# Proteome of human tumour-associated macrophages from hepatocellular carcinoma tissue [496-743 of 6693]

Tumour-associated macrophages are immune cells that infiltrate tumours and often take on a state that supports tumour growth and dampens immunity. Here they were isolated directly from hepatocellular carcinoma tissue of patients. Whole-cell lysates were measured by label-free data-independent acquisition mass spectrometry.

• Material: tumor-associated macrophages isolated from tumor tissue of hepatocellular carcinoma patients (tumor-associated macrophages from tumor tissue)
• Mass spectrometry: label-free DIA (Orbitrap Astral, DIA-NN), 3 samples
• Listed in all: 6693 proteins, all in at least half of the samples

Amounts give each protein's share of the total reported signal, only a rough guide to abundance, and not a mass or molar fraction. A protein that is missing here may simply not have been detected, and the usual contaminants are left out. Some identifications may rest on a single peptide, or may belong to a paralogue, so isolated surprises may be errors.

| rank | gene name | share (%) | seen in |
| --- | --- | --- | --- |
| 496 | LONP1 | 0.032 | 3/3 |
| 497 | PLOD3 | 0.031 | 3/3 |
| 498 | SNRNP40 | 0.031 | 3/3 |
| 499 | HEXA | 0.031 | 3/3 |
| 500 | SAFB2 | 0.031 | 3/3 |
| 501 | NDUFA6 | 0.031 | 3/3 |
| 502 | SRI | 0.031 | 3/3 |
| 503 | RPL38 | 0.031 | 3/3 |
| 504 | HSPA1A | 0.031 | 3/3 |
| 505 | LIPA | 0.031 | 3/3 |
| 506 | SNRPA | 0.031 | 3/3 |
| 507 | DLAT | 0.031 | 3/3 |
| 508 | PAPOLA | 0.031 | 3/3 |
| 509 | HLA-A | 0.031 | 3/3 |
| 510 | ALYREF | 0.031 | 3/3 |
| 511 | NASP | 0.031 | 3/3 |
| 512 | PLPBP | 0.031 | 3/3 |
| 513 | TMED9 | 0.031 | 3/3 |
| 514 | TOMM6 | 0.031 | 3/3 |
| 515 | NDUFS4 | 0.031 | 3/3 |
| 516 | ZNF213 | 0.031 | 3/3 |
| 517 | HBB | 0.031 | 3/3 |
| 518 | BANF1 | 0.031 | 3/3 |
| 519 | RPS16 | 0.031 | 3/3 |
| 520 | NDUFA13 | 0.031 | 3/3 |
| 521 | PRKDC | 0.031 | 3/3 |
| 522 | SON | 0.031 | 3/3 |
| 523 | RPL35 | 0.03 | 3/3 |
| 524 | ATP5MF | 0.03 | 3/3 |
| 525 | TGM2 | 0.03 | 3/3 |
| 526 | ERLIN2 | 0.03 | 3/3 |
| 527 | PDHB | 0.03 | 3/3 |
| 528 | RPL30 | 0.03 | 3/3 |
| 529 | RPL3 | 0.03 | 3/3 |
| 530 | H2AZ1 | 0.03 | 3/3 |
| 531 | FHOD1 | 0.03 | 3/3 |
| 532 | GDI2 | 0.03 | 3/3 |
| 533 | RPL11 | 0.03 | 3/3 |
| 534 | ITIH2 | 0.03 | 3/3 |
| 535 | TPR | 0.03 | 3/3 |
| 536 | PSMC3 | 0.029 | 3/3 |
| 537 | CMPK1 | 0.029 | 3/3 |
| 538 | LRPPRC | 0.029 | 3/3 |
| 539 | DDT | 0.029 | 3/3 |
| 540 | POTEI | 0.029 | 3/3 |
| 541 | TUBB | 0.029 | 3/3 |
| 542 | NDUFA4 | 0.029 | 3/3 |
| 543 | RPS8 | 0.029 | 3/3 |
| 544 | ME2 | 0.029 | 3/3 |
| 545 | RAP1A | 0.029 | 3/3 |
| 546 | NACA | 0.029 | 3/3 |
| 547 | TIMM8A | 0.029 | 3/3 |
| 548 | TXN2 | 0.029 | 3/3 |
| 549 | RAD23B | 0.029 | 3/3 |
| 550 | SNRNP70 | 0.029 | 3/3 |
| 551 | QKI | 0.029 | 3/3 |
| 552 | PDHA1 | 0.029 | 3/3 |
| 553 | SEC22B | 0.029 | 3/3 |
| 554 | NME2P1 | 0.028 | 3/3 |
| 555 | TUBA1A | 0.028 | 3/3 |
| 556 | LAP3 | 0.028 | 3/3 |
| 557 | GDI1 | 0.028 | 3/3 |
| 558 | ASAH1 | 0.028 | 3/3 |
| 559 | TOMM22 | 0.028 | 3/3 |
| 560 | DIABLO | 0.028 | 3/3 |
| 561 | NAP1L1 | 0.028 | 3/3 |
| 562 | COA6 | 0.028 | 3/3 |
| 563 | NIPSNAP3A | 0.028 | 3/3 |
| 564 | MYL12B | 0.028 | 3/3 |
| 565 | PCYT1A | 0.028 | 3/3 |
| 566 | GINM1 | 0.028 | 3/3 |
| 567 | RPL22 | 0.028 | 3/3 |
| 568 | CCT2 | 0.028 | 3/3 |
| 569 | RNPS1 | 0.028 | 3/3 |
| 570 | CIRBP | 0.028 | 3/3 |
| 571 | NDUFB10 | 0.028 | 3/3 |
| 572 | FLNB | 0.028 | 3/3 |
| 573 | MYL9 | 0.028 | 3/3 |
| 574 | WDR1 | 0.027 | 3/3 |
| 575 | MTPN | 0.027 | 3/3 |
| 576 | LAMTOR4 | 0.027 | 3/3 |
| 577 | ARPC4 | 0.027 | 3/3 |
| 578 | RPS4X | 0.027 | 3/3 |
| 579 | ARL8B | 0.027 | 3/3 |
| 580 | CSTF2 | 0.027 | 3/3 |
| 581 | ARHGDIB | 0.027 | 3/3 |
| 582 | SNRPF | 0.027 | 3/3 |
| 583 | CELF1 | 0.027 | 3/3 |
| 584 | VDAC3 | 0.027 | 3/3 |
| 585 | RPN1 | 0.027 | 3/3 |
| 586 | EEF2 | 0.027 | 3/3 |
| 587 | RPLP0P6 | 0.027 | 3/3 |
| 588 | TNIK | 0.027 | 3/3 |
| 589 | PABPN1 | 0.027 | 3/3 |
| 590 | PEA15 | 0.027 | 3/3 |
| 591 | CLTC | 0.027 | 3/3 |
| 592 | SSRP1 | 0.027 | 3/3 |
| 593 | EEF1A2 | 0.027 | 3/3 |
| 594 | ADGRE5 | 0.027 | 3/3 |
| 595 | SNX3 | 0.027 | 3/3 |
| 596 | MRPS27 | 0.027 | 3/3 |
| 597 | FN1 | 0.027 | 3/3 |
| 598 | LSM7 | 0.027 | 3/3 |
| 599 | SF3A3 | 0.027 | 3/3 |
| 600 | HPCA | 0.027 | 3/3 |
| 601 | PUF60 | 0.027 | 3/3 |
| 602 | PCBP1 | 0.027 | 3/3 |
| 603 | ALCAM | 0.027 | 3/3 |
| 604 | LACTB2 | 0.027 | 3/3 |
| 605 | XIRP1 | 0.027 | 3/3 |
| 606 | ARF1 | 0.026 | 3/3 |
| 607 | PSMB1 | 0.026 | 3/3 |
| 608 | PLIN3 | 0.026 | 3/3 |
| 609 | RAB5B | 0.026 | 3/3 |
| 610 | SF1 | 0.026 | 3/3 |
| 611 | PRPF19 | 0.026 | 3/3 |
| 612 | SF3A1 | 0.026 | 3/3 |
| 613 | EIF4A3 | 0.026 | 3/3 |
| 614 | HNRNPLL | 0.026 | 3/3 |
| 615 | CAPG | 0.026 | 3/3 |
| 616 | AKAP8 | 0.026 | 3/3 |
| 617 | PSME2 | 0.025 | 3/3 |
| 618 | HK2 | 0.025 | 3/3 |
| 619 | FSCN1 | 0.025 | 3/3 |
| 620 | RSL1D1 | 0.025 | 3/3 |
| 621 | LSP1 | 0.025 | 3/3 |
| 622 | EFHD2 | 0.025 | 3/3 |
| 623 | EAF1 | 0.025 | 3/3 |
| 624 | RRS1 | 0.025 | 3/3 |
| 625 | TDRD15 | 0.025 | 3/3 |
| 626 | RPL17 | 0.025 | 3/3 |
| 627 | DNASE2 | 0.025 | 3/3 |
| 628 | EIF4A1 | 0.025 | 3/3 |
| 629 | DPYSL3 | 0.025 | 3/3 |
| 630 | IDH3B | 0.025 | 3/3 |
| 631 | GPR107 | 0.025 | 3/3 |
| 632 | USP5 | 0.025 | 3/3 |
| 633 | LSM2 | 0.025 | 3/3 |
| 634 | RTCB | 0.025 | 3/3 |
| 635 | SNRPB2 | 0.025 | 3/3 |
| 636 | VIRMA | 0.025 | 3/3 |
| 637 | GOT2 | 0.025 | 3/3 |
| 638 | NDUFS8 | 0.025 | 3/3 |
| 639 | OGDH | 0.025 | 3/3 |
| 640 | CNPY3 | 0.025 | 3/3 |
| 641 | HINT1 | 0.025 | 3/3 |
| 642 | PLS1 | 0.025 | 3/3 |
| 643 | PRP4K | 0.025 | 3/3 |
| 644 | RAC2 | 0.025 | 3/3 |
| 645 | CD63 | 0.025 | 3/3 |
| 646 | ANXA7 | 0.025 | 3/3 |
| 647 | TSC22D1 | 0.024 | 3/3 |
| 648 | SF3A2 | 0.024 | 3/3 |
| 649 | PLEKHG4 | 0.024 | 3/3 |
| 650 | THOP1 | 0.024 | 3/3 |
| 651 | EEF1G | 0.024 | 3/3 |
| 652 | NDUFS6 | 0.024 | 3/3 |
| 653 | AK3 | 0.024 | 3/3 |
| 654 | SERBP1 | 0.024 | 3/3 |
| 655 | SYNE1 | 0.024 | 3/3 |
| 656 | FCRLA | 0.024 | 3/3 |
| 657 | NOP58 | 0.024 | 3/3 |
| 658 | F2 | 0.024 | 3/3 |
| 659 | HAS1 | 0.024 | 3/3 |
| 660 | MVP | 0.024 | 3/3 |
| 661 | CD44 | 0.024 | 3/3 |
| 662 | MIF | 0.024 | 3/3 |
| 663 | ACTR1B | 0.024 | 3/3 |
| 664 | LAMTOR2 | 0.024 | 3/3 |
| 665 | NDUFS5 | 0.024 | 3/3 |
| 666 | DPY30 | 0.024 | 3/3 |
| 667 | SUCLG2 | 0.024 | 3/3 |
| 668 | TOMM34 | 0.024 | 3/3 |
| 669 | CPNE1 | 0.024 | 3/3 |
| 670 | SRP14 | 0.024 | 3/3 |
| 671 | RPL31 | 0.024 | 3/3 |
| 672 | DDX50 | 0.023 | 3/3 |
| 673 | MYCBP | 0.023 | 3/3 |
| 674 | LMAN2 | 0.023 | 3/3 |
| 675 | APEX1 | 0.023 | 3/3 |
| 676 | SLC25A3 | 0.023 | 3/3 |
| 677 | HMGB2 | 0.023 | 3/3 |
| 678 | ALG8 | 0.023 | 3/3 |
| 679 | EWSR1 | 0.023 | 3/3 |
| 680 | CCT3 | 0.023 | 3/3 |
| 681 | ARPC2 | 0.023 | 3/3 |
| 682 | THRAP3 | 0.023 | 3/3 |
| 683 | NDUFA7 | 0.023 | 3/3 |
| 684 | RAB7A | 0.023 | 3/3 |
| 685 | TMPO | 0.023 | 3/3 |
| 686 | KPNA3 | 0.023 | 3/3 |
| 687 | MAGOH | 0.023 | 3/3 |
| 688 | CBX5 | 0.023 | 3/3 |
| 689 | NAPA | 0.023 | 3/3 |
| 690 | GATD3 | 0.023 | 3/3 |
| 691 | APIP | 0.023 | 3/3 |
| 692 | MAP2K2 | 0.023 | 3/3 |
| 693 | PSMA4 | 0.023 | 3/3 |
| 694 | RAB10 | 0.023 | 3/3 |
| 695 | ARSA | 0.022 | 3/3 |
| 696 | IER5 | 0.022 | 3/3 |
| 697 | RPL4 | 0.022 | 3/3 |
| 698 | RAB15 | 0.022 | 2/3 |
| 699 | F10 | 0.022 | 3/3 |
| 700 | PSMA5 | 0.022 | 3/3 |
| 701 | CPT2 | 0.022 | 3/3 |
| 702 | STX7 | 0.022 | 3/3 |
| 703 | HSPH1 | 0.022 | 3/3 |
| 704 | STMN1 | 0.022 | 3/3 |
| 705 | HNRNPUL1 | 0.022 | 3/3 |
| 706 | PSME3 | 0.022 | 3/3 |
| 707 | HIGD1A | 0.022 | 3/3 |
| 708 | ETF1 | 0.022 | 3/3 |
| 709 | ATP6V1F | 0.022 | 3/3 |
| 710 | FAM136A | 0.022 | 3/3 |
| 711 | PMPCB | 0.022 | 3/3 |
| 712 | CCT6A | 0.022 | 3/3 |
| 713 | PSMC6 | 0.022 | 3/3 |
| 714 | GPI | 0.022 | 3/3 |
| 715 | DDX46 | 0.022 | 3/3 |
| 716 | UBE2N | 0.022 | 3/3 |
| 717 | EIF4H | 0.021 | 3/3 |
| 718 | OGDHL | 0.021 | 3/3 |
| 719 | H3-7 | 0.021 | 3/3 |
| 720 | RPS20 | 0.021 | 3/3 |
| 721 | PSMC5 | 0.021 | 3/3 |
| 722 | THUMPD1 | 0.021 | 3/3 |
| 723 | POLR2A | 0.021 | 3/3 |
| 724 | TARBP1 | 0.021 | 3/3 |
| 725 | PPP2CB | 0.021 | 3/3 |
| 726 | CRIP1 | 0.021 | 3/3 |
| 727 | NDUFS3 | 0.021 | 3/3 |
| 728 | SNRNP200 | 0.021 | 3/3 |
| 729 | FKBP1A | 0.021 | 3/3 |
| 730 | EXOSC7 | 0.021 | 3/3 |
| 731 | HDAC1 | 0.021 | 3/3 |
| 732 | ENSA | 0.021 | 3/3 |
| 733 | SPP1 | 0.021 | 3/3 |
| 734 | EEF1D | 0.021 | 3/3 |
| 735 | ATP6V1C1 | 0.021 | 3/3 |
| 736 | CYB5R3 | 0.021 | 3/3 |
| 737 | RPL7A | 0.021 | 3/3 |
| 738 | GNB1 | 0.021 | 3/3 |
| 739 | FRMPD1 | 0.021 | 2/3 |
| 740 | TARDBP | 0.021 | 3/3 |
| 741 | ARF5 | 0.021 | 3/3 |
| 742 | COX6C | 0.021 | 3/3 |
| 743 | A1BG | 0.021 | 3/3 |